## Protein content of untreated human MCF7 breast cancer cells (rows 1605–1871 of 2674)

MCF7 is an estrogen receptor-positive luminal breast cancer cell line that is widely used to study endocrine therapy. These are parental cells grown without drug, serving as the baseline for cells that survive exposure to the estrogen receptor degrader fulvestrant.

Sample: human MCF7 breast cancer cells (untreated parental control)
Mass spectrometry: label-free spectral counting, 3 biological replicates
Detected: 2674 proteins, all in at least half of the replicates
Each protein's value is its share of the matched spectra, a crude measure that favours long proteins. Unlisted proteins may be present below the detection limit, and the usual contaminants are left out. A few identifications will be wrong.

| gene | protein | abundance (%) | seen in |
| --- | --- | --- | --- |
| MAVS | Mitochondrial antiviral-signaling protein | 0.013 | 3/3 |
| TRIP6 | Thyroid receptor-interacting protein 6 | 0.013 | 3/3 |
| ETF1 | Eukaryotic peptide chain release factor subunit 1 | 0.013 | 3/3 |
| ICAM1 | Intercellular adhesion molecule 1 | 0.013 | 3/3 |
| SRPRB | Signal recognition particle receptor subunit beta | 0.013 | 3/3 |
| NDUFS4 | NADH dehydrogenase [ubiquinone] iron-sulfur protein 4, mitochondrial | 0.013 | 3/3 |
| DNAJC5 | DnaJ homolog subfamily C member 5 | 0.013 | 3/3 |
| HMGA1 | High mobility group protein HMG-I/HMG-Y | 0.013 | 3/3 |
| COX6B1 | Cytochrome c oxidase subunit 6B1 | 0.013 | 3/3 |
| PPM1B | Protein phosphatase 1B | 0.013 | 3/3 |
| EIF2A | Eukaryotic translation initiation factor 2A | 0.013 | 3/3 |
| UBL4A | Ubiquitin-like protein 4A | 0.013 | 3/3 |
| EIF1AY | Eukaryotic translation initiation factor 1A, Y-chromosomal | 0.013 | 3/3 |
| WASL | Actin nucleation-promoting factor WASL | 0.013 | 3/3 |
| RALA | Ras-related protein Ral-A | 0.013 | 3/3 |
| MTX2 | Metaxin-2 | 0.013 | 3/3 |
| DRG1 | Developmentally-regulated GTP-binding protein 1 | 0.013 | 3/3 |
| KNOP1 | Lysine-rich nucleolar protein 1 | 0.013 | 3/3 |
| MGST1 | Microsomal glutathione S-transferase 1 | 0.013 | 3/3 |
| COX4I1 | Cytochrome c oxidase subunit 4 isoform 1, mitochondrial | 0.012 | 3/3 |
| MAP7 | Ensconsin | 0.012 | 3/3 |
| VBP1 | Prefoldin subunit 3 | 0.012 | 3/3 |
| COPS6 | COP9 signalosome complex subunit 6 | 0.012 | 3/3 |
| MYO18A | Unconventional myosin-XVIIIa | 0.012 | 3/3 |
| BUB3 | Mitotic checkpoint protein BUB3 | 0.012 | 3/3 |
| BAZ2A | Bromodomain adjacent to zinc finger domain protein 2A | 0.012 | 3/3 |
| EPN3 | Epsin-3 | 0.012 | 3/3 |
| RTN3 | Reticulon-3 | 0.012 | 2/3 |
| SCAF4 | SR-related and CTD-associated factor 4 | 0.012 | 2/3 |
| CSK | Tyrosine-protein kinase CSK | 0.012 | 3/3 |
| POLR3A | DNA-directed RNA polymerase III subunit RPC1 | 0.012 | 3/3 |
| SNAPIN | SNARE-associated protein Snapin | 0.012 | 3/3 |
| PRCC | Proline-rich protein PRCC | 0.012 | 3/3 |
| PPIL3 | Peptidyl-prolyl cis-trans isomerase-like 3 | 0.012 | 3/3 |
| PSME3IP1 | PSME3-interacting protein | 0.012 | 3/3 |
| RANBP9 | Ran-binding protein 9 | 0.012 | 3/3 |
| KIFC1 | Kinesin-like protein KIFC1 | 0.012 | 3/3 |
| CISD2 | CDGSH iron-sulfur domain-containing protein 2 | 0.012 | 3/3 |
| CPSF6 | Cleavage and polyadenylation specificity factor subunit 6 | 0.012 | 3/3 |
| UCHL3 | Ubiquitin carboxyl-terminal hydrolase isozyme L3 | 0.012 | 3/3 |
| ZFP91 | E3 ubiquitin-protein ligase ZFP91 | 0.012 | 3/3 |
| CLASP1 | CLIP-associating protein 1 | 0.012 | 3/3 |
| NPM3 | Nucleoplasmin-3 | 0.012 | 3/3 |
| SCYL1 | N-terminal kinase-like protein | 0.012 | 3/3 |
| PRPS2 | Ribose-phosphate pyrophosphokinase 2 | 0.012 | 3/3 |
| PARN | Poly(A)-specific ribonuclease PARN | 0.012 | 3/3 |
| PPAT | Amidophosphoribosyltransferase | 0.012 | 3/3 |
| TRMT10C | tRNA methyltransferase 10 homolog C | 0.012 | 3/3 |
| POP7 | Ribonuclease P protein subunit p20 | 0.012 | 3/3 |
| BRI3BP | BRI3-binding protein | 0.012 | 3/3 |
| LSS | Lanosterol synthase | 0.012 | 3/3 |
| SRCAP | Helicase SRCAP | 0.012 | 3/3 |
| EPS8 | Epidermal growth factor receptor kinase substrate 8 | 0.012 | 3/3 |
| SNX5 | Sorting nexin-5 | 0.012 | 3/3 |
| HOOK1 | Protein Hook homolog 1 | 0.012 | 3/3 |
| GSE1 | Genetic suppressor element 1 | 0.012 | 3/3 |
| FKBP5 | Peptidyl-prolyl cis-trans isomerase FKBP5 | 0.012 | 3/3 |
| NUP93 | Nuclear pore complex protein Nup93 | 0.012 | 3/3 |
| MYBBP1A | Myb-binding protein 1A | 0.012 | 3/3 |
| ACTL6A | Actin-like protein 6A | 0.012 | 3/3 |
| POP1 | Ribonucleases P/MRP protein subunit POP1 | 0.012 | 3/3 |
| OSBPL11 | Oxysterol-binding protein-related protein 11 | 0.012 | 3/3 |
| SRBD1 | S1 RNA-binding domain-containing protein 1 | 0.012 | 3/3 |
| SRPK2 | SRSF protein kinase 2 | 0.012 | 3/3 |
| DDX50 | ATP-dependent RNA helicase DDX50 | 0.012 | 3/3 |
| LUC7L3 | Luc7-like protein 3 | 0.012 | 3/3 |
| PDS5B | Sister chromatid cohesion protein PDS5 homolog B | 0.012 | 3/3 |
| SCYL2 | SCY1-like protein 2 | 0.012 | 3/3 |
| CLCC1 | Chloride channel CLIC-like protein 1 | 0.012 | 3/3 |
| UBE2C | Ubiquitin-conjugating enzyme E2 C | 0.012 | 3/3 |
| GOLGA4 | Golgin subfamily A member 4 | 0.012 | 3/3 |
| WASF2 | Actin-binding protein WASF2 | 0.012 | 3/3 |
| CKMT1A | Creatine kinase U-type, mitochondrial | 0.012 | 3/3 |
| MYG1 | MYG1 exonuclease | 0.012 | 2/3 |
| RCOR1 | REST corepressor 1 | 0.012 | 3/3 |
| RPL36 | Large ribosomal subunit protein eL36 | 0.012 | 3/3 |
| PEA15 | Astrocytic phosphoprotein PEA-15 | 0.012 | 3/3 |
| CHP1 | Calcineurin B homologous protein 1 | 0.012 | 3/3 |
| ATP5ME | ATP synthase F(0) complex subunit e, mitochondrial | 0.012 | 3/3 |
| EMD | Emerin | 0.012 | 3/3 |
| PPP2R2A | Serine/threonine-protein phosphatase 2A 55 kDa regulatory subunit B alpha isoform | 0.012 | 3/3 |
| ADSL | Adenylosuccinate lyase | 0.012 | 3/3 |
| RPS23 | Small ribosomal subunit protein uS12 | 0.012 | 3/3 |
| SLC9A1 | Sodium/hydrogen exchanger 1 | 0.012 | 3/3 |
| DLST | Dihydrolipoyllysine-residue succinyltransferase component of 2-oxoglutarate dehydrogenase complex, mitochondrial | 0.012 | 2/3 |
| PTPN11 | Tyrosine-protein phosphatase non-receptor type 11 | 0.012 | 2/3 |
| NCKAP1 | Nck-associated protein 1 | 0.012 | 2/3 |
| UPF2 | Regulator of nonsense transcripts 2 | 0.012 | 2/3 |
| SAP18 | Histone deacetylase complex subunit SAP18 | 0.012 | 2/3 |
| CYB5R3 | NADH-cytochrome b5 reductase 3 | 0.012 | 2/3 |
| RAB11B | Ras-related protein Rab-11B | 0.012 | 2/3 |
| SRP19 | Signal recognition particle 19 kDa protein | 0.012 | 2/3 |
| SUN2 | SUN domain-containing protein 2 | 0.011 | 3/3 |
| EMC4 | ER membrane protein complex subunit 4 | 0.011 | 3/3 |
| TMEM109 | Voltage-gated monoatomic cation channel TMEM109 | 0.011 | 3/3 |
| EIF3H | Eukaryotic translation initiation factor 3 subunit H | 0.011 | 3/3 |
| CAPRIN1 | Caprin-1 | 0.011 | 3/3 |
| GNB1 | Guanine nucleotide-binding protein G(I)/G(S)/G(T) subunit beta-1 | 0.011 | 3/3 |
| MRPL12 | Large ribosomal subunit protein bL12m | 0.011 | 3/3 |
| HINT1 | Adenosine 5'-monophosphoramidase HINT1 | 0.011 | 3/3 |
| ADAM10 | Disintegrin and metalloproteinase domain-containing protein 10 | 0.011 | 3/3 |
| TECR | Very-long-chain enoyl-CoA reductase | 0.011 | 3/3 |
| CYCS | Cytochrome c | 0.011 | 3/3 |
| PPP1R9B | Neurabin-2 | 0.011 | 3/3 |
| TXLNA | Alpha-taxilin | 0.011 | 3/3 |
| SNX6 | Sorting nexin-6 | 0.011 | 3/3 |
| UQCR10 | Cytochrome b-c1 complex subunit 9 | 0.011 | 3/3 |
| LRPAP1 | Alpha-2-macroglobulin receptor-associated protein | 0.011 | 3/3 |
| TACO1 | Translational activator of cytochrome c oxidase 1 | 0.011 | 3/3 |
| TBL2 | Transducin beta-like protein 2 | 0.011 | 3/3 |
| TMEM208 | Transmembrane protein 208 | 0.011 | 3/3 |
| NEDD1 | Protein NEDD1 | 0.011 | 3/3 |
| SEL1L | Protein sel-1 homolog 1 | 0.011 | 3/3 |
| JUND | Transcription factor JunD | 0.011 | 3/3 |
| RGS10 | Regulator of G-protein signaling 10 | 0.011 | 3/3 |
| RAE1 | mRNA export factor RAE1 | 0.011 | 3/3 |
| CDC27 | Cell division cycle protein 27 homolog | 0.011 | 3/3 |
| STAMBP | STAM-binding protein | 0.011 | 3/3 |
| USP32 | Ubiquitin carboxyl-terminal hydrolase 32 | 0.011 | 3/3 |
| NDUFA7 | NADH dehydrogenase [ubiquinone] 1 alpha subcomplex subunit 7 | 0.011 | 3/3 |
| NFXL1 | NF-X1-type zinc finger protein NFXL1 | 0.011 | 3/3 |
| MBD3 | Methyl-CpG-binding domain protein 3 | 0.011 | 3/3 |
| DAZAP1 | DAZ-associated protein 1 | 0.011 | 3/3 |
| LARS1 | Leucine--tRNA ligase, cytoplasmic | 0.011 | 3/3 |
| BRD4 | Bromodomain-containing protein 4 | 0.011 | 3/3 |
| PSMD12 | 26S proteasome non-ATPase regulatory subunit 12 | 0.011 | 3/3 |
| HDAC4 | Histone deacetylase 4 | 0.011 | 3/3 |
| RGPD8 | RANBP2-like and GRIP domain-containing protein 8 | 0.011 | 3/3 |
| DTD1 | D-aminoacyl-tRNA deacylase 1 | 0.011 | 3/3 |
| PRPF6 | Pre-mRNA-processing factor 6 | 0.011 | 3/3 |
| TRAFD1 | TRAF-type zinc finger domain-containing protein 1 | 0.011 | 3/3 |
| CHLSN | Protein cholesin | 0.011 | 3/3 |
| ARHGAP12 | Rho GTPase-activating protein 12 | 0.011 | 3/3 |
| FAU | Ubiquitin-like FUBI-ribosomal protein eS30 fusion protein | 0.011 | 3/3 |
| JUNB | Transcription factor JunB | 0.011 | 3/3 |
| RGPD5 | RANBP2-like and GRIP domain-containing protein 5/6 | 0.011 | 3/3 |
| ROCK2 | Rho-associated protein kinase 2 | 0.011 | 3/3 |
| COLGALT1 | Procollagen galactosyltransferase 1 | 0.011 | 3/3 |
| CLIC4 | Chloride intracellular channel protein 4 | 0.011 | 3/3 |
| GTF3C5 | General transcription factor 3C polypeptide 5 | 0.011 | 3/3 |
| ARPC5 | Actin-related protein 2/3 complex subunit 5 | 0.011 | 3/3 |
| COX5B | Cytochrome c oxidase subunit 5B, mitochondrial | 0.011 | 3/3 |
| TLK2 | Serine/threonine-protein kinase tousled-like 2 | 0.011 | 3/3 |
| COPS3 | COP9 signalosome complex subunit 3 | 0.011 | 3/3 |
| LEO1 | RNA polymerase-associated protein LEO1 | 0.011 | 3/3 |
| CLTB | Clathrin light chain B | 0.011 | 2/3 |
| MRPS31 | Small ribosomal subunit protein mS31 | 0.011 | 3/3 |
| NOB1 | RNA-binding protein NOB1 | 0.011 | 3/3 |
| PXN | Paxillin | 0.011 | 2/3 |
| DAAM1 | Disheveled-associated activator of morphogenesis 1 | 0.011 | 2/3 |
| TMEM43 | Transmembrane protein 43 | 0.011 | 2/3 |
| DYNLRB1 | Dynein light chain roadblock-type 1 | 0.011 | 3/3 |
| RAC3 | Ras-related C3 botulinum toxin substrate 3 | 0.011 | 3/3 |
| PRKAR2A | cAMP-dependent protein kinase type II-alpha regulatory subunit | 0.011 | 3/3 |
| KIF5A | Kinesin heavy chain isoform 5A | 0.011 | 3/3 |
| PRPSAP2 | Phosphoribosyl pyrophosphate synthase-associated protein 2 | 0.011 | 3/3 |
| C15orf40 | UPF0235 protein C15orf40 | 0.011 | 3/3 |
| CHCHD2 | Coiled-coil-helix-coiled-coil-helix domain-containing protein 2 | 0.011 | 3/3 |
| AFDN | Afadin | 0.011 | 3/3 |
| MACROD1 | ADP-ribose glycohydrolase MACROD1 | 0.011 | 3/3 |
| NAXD | ATP-dependent (S)-NAD(P)H-hydrate dehydratase | 0.011 | 3/3 |
| DHX37 | Probable ATP-dependent RNA helicase DHX37 | 0.011 | 3/3 |
| FLII | Protein flightless-1 homolog | 0.011 | 3/3 |
| SPATS2L | SPATS2-like protein | 0.011 | 3/3 |
| PLRG1 | Pleiotropic regulator 1 | 0.011 | 3/3 |
| GSK3B | Glycogen synthase kinase-3 beta | 0.011 | 3/3 |
| RPIA | Ribose-5-phosphate isomerase | 0.011 | 3/3 |
| CARM1 | Histone-arginine methyltransferase CARM1 | 0.011 | 3/3 |
| CHCHD6 | MICOS complex subunit MIC25 | 0.011 | 3/3 |
| EHMT2 | Histone-lysine N-methyltransferase EHMT2 | 0.011 | 3/3 |
| SELENBP1 | Methanethiol oxidase | 0.011 | 3/3 |
| CYB5A | Cytochrome b5 | 0.011 | 3/3 |
| COMMD6 | COMM domain-containing protein 6 | 0.011 | 3/3 |
| CDK2 | Cyclin-dependent kinase 2 | 0.011 | 3/3 |
| ATP1B3 | Sodium/potassium-transporting ATPase subunit beta-3 | 0.011 | 3/3 |
| SGTA | Small glutamine-rich tetratricopeptide repeat-containing protein alpha | 0.011 | 3/3 |
| ESRP2 | Epithelial splicing regulatory protein 2 | 0.011 | 3/3 |
| EVPL | Envoplakin | 0.011 | 3/3 |
| BAIAP2 | BAR/IMD domain-containing adapter protein 2 | 0.011 | 3/3 |
| STAT1 | Signal transducer and activator of transcription 1-alpha/beta | 0.011 | 3/3 |
| ESF1 | ESF1 homolog | 0.011 | 3/3 |
| ELAPOR1 | Endosome/lysosome-associated apoptosis and autophagy regulator 1 | 0.011 | 3/3 |
| CAMSAP3 | Calmodulin-regulated spectrin-associated protein 3 | 0.011 | 3/3 |
| KPNA1 | Importin subunit alpha-5 | 0.011 | 3/3 |
| FKBP2 | Peptidyl-prolyl cis-trans isomerase FKBP2 | 0.011 | 3/3 |
| PBDC1 | Protein PBDC1 | 0.011 | 3/3 |
| IRF2BP1 | Interferon regulatory factor 2-binding protein 1 | 0.011 | 3/3 |
| DDX47 | Probable ATP-dependent RNA helicase DDX47 | 0.011 | 3/3 |
| PC | Pyruvate carboxylase, mitochondrial | 0.011 | 3/3 |
| ALG13 | UDP-N-acetylglucosamine transferase subunit ALG13 | 0.011 | 3/3 |
| GOLPH3 | Golgi phosphoprotein 3 | 0.011 | 3/3 |
| UBXN7 | UBX domain-containing protein 7 | 0.011 | 3/3 |
| DNAJB11 | DnaJ homolog subfamily B member 11 | 0.011 | 3/3 |
| TTLL12 | Tubulin--tyrosine ligase-like protein 12 | 0.011 | 3/3 |
| CRK | Adapter molecule crk | 0.011 | 3/3 |
| THOC1 | THO complex subunit 1 | 0.011 | 3/3 |
| ARHGEF2 | Rho guanine nucleotide exchange factor 2 | 0.011 | 3/3 |
| LSM2 | U6 snRNA-associated Sm-like protein LSm2 | 0.011 | 3/3 |
| BYSL | Bystin | 0.011 | 3/3 |
| LSM1 | U6 snRNA-associated Sm-like protein LSm1 | 0.011 | 3/3 |
| ELOB | Elongin-B | 0.011 | 3/3 |
| KMT2D | Histone-lysine N-methyltransferase 2D | 0.01 | 3/3 |
| NOP56 | Nucleolar protein 56 | 0.01 | 3/3 |
| GCLC | Glutamate--cysteine ligase catalytic subunit | 0.01 | 3/3 |
| FLT4 | Vascular endothelial growth factor receptor 3 | 0.01 | 3/3 |
| EXOSC7 | Exosome complex component RRP42 | 0.01 | 3/3 |
| PSMB4 | Proteasome subunit beta type-4 | 0.01 | 3/3 |
| NCAPD2 | Condensin complex subunit 1 | 0.01 | 3/3 |
| SUGP1 | SURP and G-patch domain-containing protein 1 | 0.01 | 3/3 |
| ATP5IF1 | ATPase inhibitor, mitochondrial | 0.01 | 2/3 |
| CEBPB | CCAAT/enhancer-binding protein beta | 0.01 | 2/3 |
| GIPC1 | PDZ domain-containing protein GIPC1 | 0.01 | 2/3 |
| ZMPSTE24 | CAAX prenyl protease 1 homolog | 0.01 | 3/3 |
| TXNDC17 | Thioredoxin domain-containing protein 17 | 0.01 | 3/3 |
| UBE2E1 | Ubiquitin-conjugating enzyme E2 E1 | 0.01 | 3/3 |
| EIF3F | Eukaryotic translation initiation factor 3 subunit F | 0.01 | 3/3 |
| SOD2 | Superoxide dismutase [Mn], mitochondrial | 0.01 | 3/3 |
| NUP35 | Nucleoporin NUP35 | 0.01 | 3/3 |
| TFG | Protein TFG | 0.01 | 3/3 |
| SCD | Stearoyl-CoA desaturase | 0.01 | 3/3 |
| PDLIM7 | PDZ and LIM domain protein 7 | 0.01 | 3/3 |
| GSPT2 | Eukaryotic peptide chain release factor GTP-binding subunit ERF3B | 0.01 | 3/3 |
| DAD1 | Dolichyl-diphosphooligosaccharide--protein glycosyltransferase subunit DAD1 | 0.01 | 3/3 |
| NAPG | Gamma-soluble NSF attachment protein | 0.01 | 3/3 |
| RBM42 | RNA-binding protein 42 | 0.01 | 3/3 |
| TMA7 | Translation machinery-associated protein 7 | 0.01 | 3/3 |
| PRMT1 | Protein arginine N-methyltransferase 1 | 0.01 | 2/3 |
| CTSA | Lysosomal protective protein | 0.01 | 2/3 |
| NAGK | N-acetyl-D-glucosamine kinase | 0.01 | 2/3 |
| GLOD4 | Glyoxalase domain-containing protein 4 | 0.01 | 2/3 |
| IGF2R | Cation-independent mannose-6-phosphate receptor | 0.01 | 2/3 |
| ESYT2 | Extended synaptotagmin-2 | 0.01 | 2/3 |
| ERH | Enhancer of rudimentary homolog | 0.01 | 2/3 |
| COG2 | Conserved oligomeric Golgi complex subunit 2 | 0.0099 | 2/3 |
| BUD31 | Protein BUD31 homolog | 0.0099 | 2/3 |
| PGR | Progesterone receptor | 0.0099 | 2/3 |
| SPTLC1 | Serine palmitoyltransferase 1 | 0.0099 | 2/3 |
| XPC | DNA repair protein complementing XP-C cells | 0.0099 | 2/3 |
| PLEKHF2 | Pleckstrin homology domain-containing family F member 2 | 0.0099 | 2/3 |
| ENY2 | Transcription and mRNA export factor ENY2 | 0.0099 | 2/3 |
| STXBP3 | Syntaxin-binding protein 3 | 0.0099 | 2/3 |
| CLPB | Mitochondrial disaggregase | 0.0099 | 2/3 |
| DHRS7 | Dehydrogenase/reductase SDR family member 7 | 0.0099 | 2/3 |
| OGDH | 2-oxoglutarate dehydrogenase complex component E1 | 0.0099 | 2/3 |
| NOL7 | U3 small nucleolar RNA-associated protein NOL7 | 0.0098 | 2/3 |
| SUGT1 | Protein SGT1 homolog | 0.0098 | 2/3 |
| AP3B1 | AP-3 complex subunit beta-1 | 0.0098 | 2/3 |
| KIF23 | Kinesin-like protein KIF23 | 0.0098 | 2/3 |
| NDUFA5 | NADH dehydrogenase [ubiquinone] 1 alpha subcomplex subunit 5 | 0.0098 | 2/3 |
| NUBP2 | Cytosolic Fe-S cluster assembly factor NUBP2 | 0.0098 | 2/3 |
| CPSF1 | Cleavage and polyadenylation specificity factor subunit 1 | 0.0098 | 2/3 |
| CHORDC1 | Cysteine and histidine-rich domain-containing protein 1 | 0.0098 | 2/3 |
| HOOK3 | Protein Hook homolog 3 | 0.0098 | 2/3 |
| TNIP1 | TNFAIP3-interacting protein 1 | 0.0098 | 2/3 |
| ATL3 | Atlastin-3 | 0.0098 | 2/3 |
| VPS4A | Vacuolar protein sorting-associated protein 4A | 0.0098 | 2/3 |
| ZNF687 | Zinc finger protein 687 | 0.0098 | 2/3 |
| FKBP10 | Peptidyl-prolyl cis-trans isomerase FKBP10 | 0.0098 | 2/3 |
| MRPS12 | Small ribosomal subunit protein uS12m | 0.0097 | 2/3 |
| FOXA1 | Hepatocyte nuclear factor 3-alpha | 0.0096 | 3/3 |
| CCDC59 | Thyroid transcription factor 1-associated protein 26 | 0.0096 | 3/3 |
| TK1 | Thymidine kinase, cytosolic | 0.0096 | 3/3 |
| RBM34 | RNA-binding protein 34 | 0.0096 | 3/3 |
| TET2 | Methylcytosine dioxygenase TET2 | 0.0096 | 3/3 |
| TMED9 | Transmembrane emp24 domain-containing protein 9 | 0.0096 | 3/3 |
| FLYWCH2 | FLYWCH family member 2 | 0.0096 | 3/3 |
| GPATCH4 | G patch domain-containing protein 4 | 0.0096 | 3/3 |